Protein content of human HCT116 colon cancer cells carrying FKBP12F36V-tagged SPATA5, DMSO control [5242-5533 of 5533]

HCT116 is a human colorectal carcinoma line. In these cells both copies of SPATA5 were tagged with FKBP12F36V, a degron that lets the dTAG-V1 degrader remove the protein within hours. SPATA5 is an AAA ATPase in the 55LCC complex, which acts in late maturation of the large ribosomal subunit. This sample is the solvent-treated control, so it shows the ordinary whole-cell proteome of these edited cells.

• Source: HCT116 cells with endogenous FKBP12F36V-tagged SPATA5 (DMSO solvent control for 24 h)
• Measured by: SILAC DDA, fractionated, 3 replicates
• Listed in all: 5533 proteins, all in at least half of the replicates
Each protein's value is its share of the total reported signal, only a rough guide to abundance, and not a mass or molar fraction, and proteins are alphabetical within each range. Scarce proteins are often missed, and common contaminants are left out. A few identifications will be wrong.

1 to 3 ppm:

| gene | protein name |
| --- | --- |
| ACD | Adrenocortical dysplasia protein homolog |
| AFG2A | ATPase family gene 2 protein homolog A |
| ALKBH7 | Alpha-ketoglutarate-dependent dioxygenase alkB homolog 7, mitochondrial |
| ANKRD54 | Ankyrin repeat domain-containing protein 54 |
| AP4E1 | AP-4 complex subunit epsilon-1 |
| ARHGEF4 | Rho guanine nucleotide exchange factor 4 |
| ARID4A | AT-rich interactive domain-containing protein 4A |
| ASB3 | Ankyrin repeat and SOCS box protein 3 |
| BIRC2/BIRC3 | Baculoviral IAP repeat-containing protein 2 |
| CBX6 | Chromobox protein homolog 6 |
| CCDC127 | Coiled-coil domain-containing protein 127 |
| CCDC88C | Protein Daple |
| CCNYL1 | Cyclin-Y-like protein 1 |
| CDCA7L | Cell division cycle-associated 7-like protein |
| CENATAC | Centrosomal AT-AC splicing factor |
| CHCHD5 | Coiled-coil-helix-coiled-coil-helix domain-containing protein 5 |
| CHPF | Chondroitin sulfate synthase 2 |
| CIZ1 | Cip1-interacting zinc finger protein |
| CLCN3 | H(+)/Cl(-) exchange transporter 3 |
| CLDND1 | Claudin domain-containing protein 1 |
| CNNM2 | Metal transporter CNNM2 |
| CNOT10 | CCR4-NOT transcription complex subunit 10 |
| CNOT4 | CCR4-NOT transcription complex subunit 4 |
| COA1 | Cytochrome c oxidase assembly factor 1 homolog |
| COL6A2 | Collagen alpha-2(VI) chain |
| COPRS | Coordinator of PRMT5 and differentiation stimulator |
| CRTC2 | CREB-regulated transcription coactivator 2 |
| CYP24A1 | 1,25-dihydroxyvitamin D(3) 24-hydroxylase, mitochondrial |
| DAB2IP | Disabled homolog 2-interacting protein |
| DENND4C | DENN domain-containing protein 4C |
| DIAPH2 | Protein diaphanous homolog 2 |
| DICER1 | Endoribonuclease Dicer |
| DMAC2L | ATP synthase subunit s, mitochondrial |
| DOCK1 | Dedicator of cytokinesis protein 1 |
| DPH7 | Diphthine methyltransferase |
| ECD | Protein ecdysoneless homolog |
| EPHB4 | Ephrin type-B receptor 4 |
| ERICH1 | Glutamate-rich protein 1 |
| FAM111A | Serine protease FAM111A |
| FBXO28 | F-box only protein 28 |
| FGD4 | FYVE, RhoGEF and PH domain-containing protein 4 |
| FKBP7 | Peptidyl-prolyl cis-trans isomerase FKBP7 |
| FYTTD1 | UAP56-interacting factor |
| GCHFR | GTP cyclohydrolase 1 feedback regulatory protein |
| GDE1 | Glycerophosphodiester phosphodiesterase 1 |
| GMIP | GEM-interacting protein |
| GPAT2 | Glycerol-3-phosphate acyltransferase 2, mitochondrial |
| GPN3 | GPN-loop GTPase 3 |
| GSKIP | GSK3B-interacting protein |
| GTF2H5 | General transcription factor IIH subunit 5 |
| HSPG2 | Basement membrane-specific heparan sulfate proteoglycan core protein |
| HTT | Huntingtin |
| JMY | Junction-mediating and -regulatory protein |
| KHDRBS3 | KH domain-containing, RNA-binding, signal transduction-associated protein 3 |
| KLHDC4 | Kelch domain-containing protein 4 |
| KNTC1 | Kinetochore-associated protein 1 |
| LRRC41 | Leucine-rich repeat-containing protein 41 |
| LZTR1 | Leucine-zipper-like transcriptional regulator 1 |
| MADD | MAP kinase-activating death domain protein |
| MCFD2 | Multiple coagulation factor deficiency protein 2 |
| MTFMT | Methionyl-tRNA formyltransferase, mitochondrial |
| MTG2 | Mitochondrial ribosome-associated GTPase 2 |
| MTMR2 | Phosphatidylinositol-3,5-bisphosphate 3-phosphatase MTMR2 |
| MTMR6 | Phosphatidylinositol-3,5-bisphosphate 3-phosphatase MTMR6 |
| MYC | Myc proto-oncogene protein |
| NDUFAF7 | Protein arginine methyltransferase NDUFAF7, mitochondrial |
| NEIL2 | Endonuclease 8-like 2 |
| NIBAN1 | Protein Niban 1 |
| NISCH | Nischarin |
| NSD2 | Histone-lysine N-methyltransferase NSD2 |
| NUFIP1 | FMR1-interacting protein NUFIP1 |
| PALS1 | Protein PALS1 |
| PARD3 | Partitioning defective 3 homolog |
| PCBD2 | Pterin-4-alpha-carbinolamine dehydratase 2 |
| PDSS2 | All trans-polyprenyl-diphosphate synthase PDSS2 |
| PEX6 | Peroxisomal ATPase PEX6 |
| PLCD1 | 1-phosphatidylinositol 4,5-bisphosphate phosphodiesterase delta-1 |
| PLEKHF2 | Pleckstrin homology domain-containing family F member 2 |
| PLEKHH3 | Pleckstrin homology domain-containing family H member 3 |
| PRKAB1 | 5'-AMP-activated protein kinase subunit beta-1 |
| PRKACB | cAMP-dependent protein kinase catalytic subunit beta |
| QRICH2 | Glutamine-rich protein 2 |
| RAB43 | Ras-related protein Rab-43 |
| RAD17 | Cell cycle checkpoint protein RAD17 |
| RCE1 | CAAX prenyl protease 2 |
| RMC1 | Regulator of MON1-CCZ1 complex |
| RNF123 | E3 ubiquitin-protein ligase RNF123 |
| RUNX2 | Runt-related transcription factor 2 |
| RUNX3 | Runt-related transcription factor 3 |
| RXRA | Retinoic acid receptor RXR-alpha |
| SEC14L4 | SEC14-like protein 4 |
| SELENOH | Selenoprotein H |
| SEPHS2 | Selenide, water dikinase 2 |
| SIGIRR | Single Ig IL-1-related receptor |
| SIK3 | Serine/threonine-protein kinase SIK3 |
| SIKE1 | Suppressor of IKBKE 1 |
| SKA1 | SKA complex subunit 1 |
| SLC30A6 | Zinc transporter 6 |
| SLC67A1 | Solute carrier family 67 member A1 |
| SMARCAL1 | SWI/SNF-related matrix-associated actin-dependent regulator of chromatin subfamily A-like protein 1 |
| SMDT1 | Essential MCU regulator, mitochondrial |
| SNUPN | Snurportin-1 |
| SRR | Serine racemase |
| STEAP1 | STEAP1 protein |
| SUDS3 | Sin3 histone deacetylase corepressor complex component SDS3 |
| SUFU | Suppressor of fused homolog |
| TAF1C | TATA box-binding protein-associated factor RNA polymerase I subunit C |
| TAMM41 | Phosphatidate cytidylyltransferase, mitochondrial |
| TANGO6 | Transport and Golgi organization protein 6 homolog |
| TAOK3 | Serine/threonine-protein kinase TAO3 |
| TBC1D17 | TBC1 domain family member 17 |
| TBC1D22A | TBC1 domain family member 22A |
| TDRD7 | Tudor domain-containing protein 7 |
| TEFM | Transcription elongation factor, mitochondrial |
| TGOLN2 | Trans-Golgi network integral membrane protein 2 |
| THAP11 | THAP domain-containing protein 11 |
| TLE5 | TLE family member 5 |
| TNFAIP8 | Tumor necrosis factor alpha-induced protein 8 |
| TNK1 | Non-receptor tyrosine-protein kinase TNK1 |
| TNKS2 | Poly [ADP-ribose] polymerase tankyrase-2 |
| TPST1 | Protein-tyrosine sulfotransferase 1 |
| TRIM11 | E3 ubiquitin-protein ligase TRIM11 |
| TRIM41 | E3 ubiquitin-protein ligase TRIM41 |
| TSC22D4 | TSC22 domain family protein 4 |
| TSEN15 | tRNA-splicing endonuclease subunit Sen15 |
| TXNDC15 | Thioredoxin domain-containing protein 15 |
| USP30 | Ubiquitin carboxyl-terminal hydrolase 30 |
| VPS50 | Syndetin |
| WASHC3 | WASH complex subunit 3 |
| WDR76 | WD repeat-containing protein 76 |
| ZNF706 | Zinc finger protein 706 |

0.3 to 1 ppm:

| gene | description |
| --- | --- |
| A0A1W2PNV4 | Actin-related protein 2/3 complex subunit 1A |
| ACAA2 | 3-ketoacyl-CoA thiolase, mitochondrial |
| ADAM15 | Disintegrin and metalloproteinase domain-containing protein 15 |
| ADGRG1 | Adhesion G-protein coupled receptor G1 |
| AEBP2 | Zinc finger protein AEBP2 |
| AFG2B | ATPase family gene 2 protein homolog B |
| AMDHD2 | N-acetylglucosamine-6-phosphate deacetylase |
| ANKHD1-EIF4EBP3 | ANKHD1-EIF4EBP3 readthrough |
| ANKLE2 | Ankyrin repeat and LEM domain-containing protein 2 |
| ANKRD46 | Ankyrin repeat domain-containing protein 46 |
| ARAP3 | Arf-GAP with Rho-GAP domain, ANK repeat and PH domain-containing protein 3 |
| ARHGAP21 | Rho GTPase-activating protein 21 |
| ARMC8 | Armadillo repeat-containing protein 8 |
| ATG101 | Autophagy-related protein 101 |
| ATP9A | Probable phospholipid-transporting ATPase IIA |
| BAP1 | Ubiquitin carboxyl-terminal hydrolase BAP1 |
| BIRC5 | Baculoviral IAP repeat-containing protein 5 |
| BSDC1 | BSD domain-containing protein 1 |
| C18orf32 | UPF0729 protein C18orf32 |
| C1orf198 | Uncharacterized protein C1orf198 |
| C6orf89 | Bombesin receptor-activated protein C6orf89 |
| CALCOCO1 | Calcium-binding and coiled-coil domain-containing protein 1 |
| CBX2 | Chromobox protein homolog 2 |
| CC2D1B | Coiled-coil and C2 domain-containing protein 1B |
| CDK5RAP2 | CDK5 regulatory subunit-associated protein 2 |
| CENPE | Centromere-associated protein E |
| CEP78 | Centrosomal protein of 78 kDa |
| CIBAR1 | CBY1-interacting BAR domain-containing protein 1 |
| DAB2 | Disabled homolog 2 |
| DCAKD | Dephospho-CoA kinase domain-containing protein |
| DDX11L8/DDX12P | Putative ATP-dependent DNA helicase DDX11-like protein 8 |
| DHX32 | Putative pre-mRNA-splicing factor ATP-dependent RNA helicase DHX32 |
| DNAJC21 | DnaJ homolog subfamily C member 21 |
| DNAL1 | Dynein axonemal light chain 1 |
| DNTTIP1 | Deoxynucleotidyltransferase terminal-interacting protein 1 |
| DPH6 | Diphthine--ammonia ligase |
| EMC6 | ER membrane protein complex subunit 6 |
| ENOSF1 | Mitochondrial enolase superfamily member 1 |
| EPHX2 | Bifunctional epoxide hydrolase 2 |
| ESPL1 | Separin |
| FAM199X | Protein FAM199X |
| FAM204A | Protein FAM204A |
| FAM76B | Protein FAM76B |
| FARP1 | FERM, ARHGEF and pleckstrin domain-containing protein 1 |
| FBXO38 | F-box only protein 38 |
| FKBPL | FK506-binding protein-like |
| FRAS1 | Extracellular matrix organizing protein FRAS1 |
| GCH1 | GTP cyclohydrolase 1 |
| GDPD3 | Lysophospholipase D GDPD3 |
| GON4L | GON-4-like protein |
| GPATCH2L | G patch domain-containing protein 2-like |
| GRHL2 | Grainyhead-like protein 2 homolog |
| GSTCD | Glutathione S-transferase C-terminal domain-containing protein |
| GTSE1 | G2 and S phase-expressed protein 1 |
| HACL1 | 2-hydroxyacyl-CoA lyase 1 |
| HAUS8 | HAUS augmin-like complex subunit 8 |
| HECTD3 | E3 ubiquitin-protein ligase HECTD3 |
| HERPUD1 | Homocysteine-responsive endoplasmic reticulum-resident ubiquitin-like domain member 1 protein |
| HPSE | Heparanase |
| HUS1 | Checkpoint protein HUS1 |
| IFT56 | Intraflagellar transport protein 56 |
| ING1 | Inhibitor of growth protein 1 |
| INPP5K | Inositol polyphosphate 5-phosphatase K |
| JMJD7 | Bifunctional peptidase and (3S)-lysyl hydroxylase JMJD7 |
| KANSL3 | KAT8 regulatory NSL complex subunit 3 |
| KIF14 | Kinesin-like protein KIF14 |
| KLK10 | Kallikrein-10 |
| KMT2D | Histone-lysine N-methyltransferase 2D |
| LPCAT4 | Lysophospholipid acyltransferase LPCAT4 |
| LYRM1 | LYR motif-containing protein 1 |
| MCRIP2 | MAPK regulated corepressor interacting protein 2 |
| MCRS1 | Microspherule protein 1 |
| MICAL1 | [F-actin]-monooxygenase MICAL1 |
| MIOS | GATOR2 complex protein MIOS |
| MLXIP | MLX-interacting protein |
| MMADHC | Cobalamin trafficking protein CblD |
| MOSPD2 | Motile sperm domain-containing protein 2 |
| MRTFA | Myocardin-related transcription factor A |
| MTCL1 | Microtubule cross-linking factor 1 |
| MTCL2 | Microtubule cross-linking factor 2 |
| MTMR3 | Phosphatidylinositol-3,5-bisphosphate 3-phosphatase MTMR3 |
| MTMR9 | Myotubularin-related protein 9 |
| NAT14 | Probable N-acetyltransferase 14 |
| NBEAL1 | Neurobeachin-like protein 1 |
| NCOA2 | Nuclear receptor coactivator 2 |
| NCOA3 | Nuclear receptor coactivator 3 |
| NDOR1 | NADPH-dependent diflavin oxidoreductase 1 |
| NDUFC1 | NADH dehydrogenase [ubiquinone] 1 subunit C1, mitochondrial |
| NUB1 | NEDD8 ultimate buster 1 |
| NUDT18 | 8-oxo-dGDP phosphatase NUDT18 |
| PAAT | ATPase PAAT |
| PACS2 | Phosphofurin acidic cluster sorting protein 2 |
| PAK6 | Serine/threonine-protein kinase PAK 6 |
| PAN3 | PAN2-PAN3 deadenylation complex subunit PAN3 |
| PAPOLG | Poly(A) polymerase gamma |
| PHF20L1 | PHD finger protein 20-like protein 1 |
| PKP4 | Plakophilin-4 |
| PLEKHO2 | Pleckstrin homology domain-containing family O member 2 |
| PMM1 | Phosphomannomutase 1 |
| PPP1R14C | Protein phosphatase 1 regulatory subunit 14C |
| PPP1R35 | Protein phosphatase 1 regulatory subunit 35 |
| PRUNE1 | Exopolyphosphatase PRUNE1 |
| PTPRE | Receptor-type tyrosine-protein phosphatase epsilon |
| RAB3IL1 | Guanine nucleotide exchange factor for Rab-3A |
| RABGAP1L | Rab GTPase-activating protein 1-like |
| RANBP6 | Ran-binding protein 6 |
| RAPGEF6 | Rap guanine nucleotide exchange factor 6 |
| RASA1 | Ras GTPase-activating protein 1 |
| RBFA | Putative ribosome-binding factor A, mitochondrial |
| RBKS | Ribokinase |
| RBMS1/RBMS3 | RNA-binding motif, single-stranded-interacting protein 1 |
| RNF31 | E3 ubiquitin-protein ligase RNF31 |
| RTN4RL2 | Reticulon-4 receptor-like 2 |
| SECISBP2L | Selenocysteine insertion sequence-binding protein 2-like |
| SH2D3C | SH2 domain-containing protein 3C |
| SH2D5 | SH2 domain-containing protein 5 |
| SHROOM1 | Protein Shroom1 |
| SIRT7 | NAD-dependent protein deacetylase sirtuin-7 |
| SNX15 | Sorting nexin-15 |
| SOCS6 | Suppressor of cytokine signaling 6 |
| SPATA33 | Spermatogenesis-associated protein 33 |
| SPC25 | Kinetochore protein Spc25 |
| SSX2IP | Afadin- and alpha-actinin-binding protein |
| STIM2 | Stromal interaction molecule 2 |
| SUPT20H | Transcription factor SPT20 homolog |
| SYTL4 | Synaptotagmin-like protein 4 |
| TBC1D1 | TBC1 domain family member 1 |
| TFAP2A/TFAP2B/TFAP2E | Transcription factor AP-2-alpha |
| TMEM131 | Transmembrane protein 131 |
| TMEM237 | Transmembrane protein 237 |
| TNFRSF10D | Tumor necrosis factor receptor superfamily member 10D |
| TNFSF9 | Tumor necrosis factor ligand superfamily member 9 |
| TOR1A | Torsin-1A |
| TRAPPC9 | Trafficking protein particle complex subunit 9 |
| TRIM5 | Tripartite motif-containing protein 5 |
| TRMT13 | tRNA:m(4)X modification enzyme TRM13 homolog |
| TRPT1 | tRNA 2'-phosphotransferase 1 |
| UBAC1 | Ubiquitin-associated domain-containing protein 1 |
| UBN2 | Ubinuclein-2 |
| ULBP3 | UL16-binding protein 3 |
| UNC119 | Protein unc-119 homolog A |
| VGLL4 | Transcription cofactor vestigial-like protein 4 |
| VRK3 | Serine/threonine-protein kinase VRK3 |
| WDR20 | WD repeat-containing protein 20 |
| WNK2 | Serine/threonine-protein kinase WNK2 |
| WRN | Bifunctional 3'-5' exonuclease/ATP-dependent helicase WRN |
| XRCC3 | DNA repair protein XRCC3 |
| ZFAND2B | AN1-type zinc finger protein 2B |
| ZKSCAN8 | Zinc finger protein with KRAB and SCAN domains 8 |
| ZNF131 | Zinc finger protein 131 |
| ZNF761 | Zinc finger protein 761 |

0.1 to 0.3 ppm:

| gene | protein |
| --- | --- |
| ANK3 | Ankyrin-3 |
| ATF2 | Cyclic AMP-dependent transcription factor ATF-2 |
| ELOVL1 | Very long chain fatty acid elongase 1 |
| KDM5C | Lysine-specific demethylase 5C |
| OPLAH | 5-oxoprolinase |
| RFXANK | DNA-binding protein RFXANK |
| SNX24 | Sorting nexin-24 |
| TRAPPC11 | Trafficking protein particle complex subunit 11 |
| ZBTB33 | Transcriptional regulator Kaiso |
| ZNF600/ZNF726 | Zinc finger protein 600 |